**Small molecules in spent medium of a Burkholderia soil isolate grown on Avena plant exudates**

A Burkholderia isolate was grown in a medium made of exudates collected from Avena (wild oat) plants, and the spent medium was analysed by untargeted LC-MS/MS. The work asks which exudate compounds rhizosphere bacteria take up and what they release. Because the medium starts as plant exudate, a compound found here may come from the plant, from the bacterium, or from both.

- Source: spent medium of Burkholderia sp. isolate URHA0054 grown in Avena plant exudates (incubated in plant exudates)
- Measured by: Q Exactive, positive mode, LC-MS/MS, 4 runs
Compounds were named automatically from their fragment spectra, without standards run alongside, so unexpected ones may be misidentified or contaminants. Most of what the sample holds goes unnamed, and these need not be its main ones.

molecule,runs_found_in
N-Formylkynurenine,4/4
N-Acetylglutamic acid,2/4
N-Acetylputrescine,2/4

The identified compounds include N-formylkynurenine, the first product of tryptophan breakdown, along with N-acetylglutamic acid, an intermediate of arginine biosynthesis, and N-acetylputrescine, an acetylated polyamine. These are library matches from fragment spectra, so individual names are tentative.